Mus musculus Eva1a, Protein eva-1 homolog A [Q91WM6]

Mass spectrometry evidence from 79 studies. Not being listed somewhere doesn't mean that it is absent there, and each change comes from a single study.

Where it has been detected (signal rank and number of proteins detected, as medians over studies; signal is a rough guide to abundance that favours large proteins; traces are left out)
- hepatocytes — rank 1400 of 5300 (2 studies, 630 to 2200)
- kidney tubules — rank 1800 of 6100 (2 studies, 1300 to 2200)
- liver — rank 1800 of 5700 (40 studies, middle half 1500 to 2600)
- primary hepatocytes — rank 1700 of 4900 (2 studies, 1200 to 2200)
- cortex — rank 2000 of 6700 (1 study)
- kidney — rank 2900 of 6600 (7 studies, 2200 to 5000)
- hippocampus — rank 2900 of 6300 (10 studies, middle half 2400 to 3700)
- frontal cortex — rank 2700 of 5400 (2 studies, 2100 to 3400)
- hypothalamus — rank 3100 of 7100 (3 studies, 1500 to 3400)
- glomerulus — rank 3100 of 6300 (3 studies, 1300 to 4200)
- cerebellum — rank 3200 of 6700 (4 studies, 2100 to 3400)
- brain — rank 3900 of 6900 (5 studies, 2300 to 6200)
- brown adipose tissue — rank 5300 of 7900 (1 study)
- subcutaneous adipose tissue — rank 6100 of 8700 (1 study)

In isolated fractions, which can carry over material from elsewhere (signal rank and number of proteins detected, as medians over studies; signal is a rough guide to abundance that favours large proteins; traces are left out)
- brain, extracellular vesicles — rank 940 of 3700 (1 study)
- hippocampus, synaptosomes — rank 1400 of 5000 (1 study)

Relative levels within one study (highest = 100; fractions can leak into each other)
- kidney 100, liver 74, brain 42
- dorsal spinal cord 100

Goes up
- 4 weeks vs 1 week of age, in kidney of C57BL/6J mice: 3.1-fold (n=10)
- 4 weeks vs 1 week of age, in liver of C57BL/6J mice: 1.7-fold (n=10)
- p62 S351A knock-in vs p62 wild type, both with hepatocyte Atg7 knockout, in cytoplasmic fraction of livers from 3-month-old C57BL/6 mice: 1.9-fold
- p62 T352A knock-in vs p62 wild type, both with hepatocyte Atg7 knockout, in cytoplasmic fraction of livers from 3-month-old C57BL/6 mice: 2.2-fold
- long-acting glucagon analogue vs vehicle, chow diet, in liver of mice: 1.5-fold (n=4)

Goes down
- ischemia-reperfusion injury vs sham, both on control diet, in kidney of male mice: 2.1-fold (n=3)
- ischemia-reperfusion injury vs sham, both on methionine-deprived diet, in kidney of male mice: 1.7-fold (n=3)
- hepatocyte-specific Atg7 knockout vs control, in cytoplasmic fraction of livers from 3-month-old C57BL/6 mice: 2.2-fold
- 24 h 2D culture of primary hepatocytes vs whole liver, in primary hepatocytes isolated from liver of adult male C57BL/6NTac mice and 2D-cultured vs liver of adult male C57BL/6NTac mice: 2-fold (n=8)

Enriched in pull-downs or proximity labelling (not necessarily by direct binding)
- astrocyte TurboID pull-down vs tdTomato control pull-down, both PBS-injected, in streptavidin pull-downs of biotinylated proteins from cortex of adult mice with astrocyte-specific AAV expression: quantified only in TurboID PBS (n=3)
- astrocyte TurboID pull-down vs tdTomato control pull-down, both LPS-injected, in streptavidin pull-downs of biotinylated proteins from cortex of adult mice with astrocyte-specific AAV expression: quantified only in TurboID LPS (n=3)

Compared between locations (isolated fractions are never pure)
- dorsal spinal cord vs dorsal root ganglia, in Mus musculus: quantified only in Spinal cord (n=6)
- kidney vs brain, in Mus musculus: 2.3-fold higher (n=2)
- kidney vs liver, ZT7, in Mus musculus nuclear extract: 2.1-fold lower (n=3)
- lung vs liver, ZT7, in Mus musculus nuclear extract: quantified only in Liver ZT7 (n=3)

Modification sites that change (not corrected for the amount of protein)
- S118 phosphorylation (Q91WM6): dexamethasone vs untreated, both unstimulated, in mouse 3T3-L1 adipocytes differentiated in culture: 15-fold higher (n=4)
- S118 phosphorylation (Q91WM6): long-acting glucagon analogue vs vehicle, chow diet, in liver of mice: 3.2-fold higher (n=4)
- S118 phosphorylation (Q91WM6): day 3 vs day 1 after plating, wild-type Erk1, in mouse NIH3T3 cell clones stably expressing human Erk1: 2.7-fold lower (n=3)
- T117 phosphorylation (Q91WM6): TNF vs untreated, both insulin-stimulated, in mouse 3T3-L1 adipocytes differentiated in culture: 2.3-fold higher (n=4)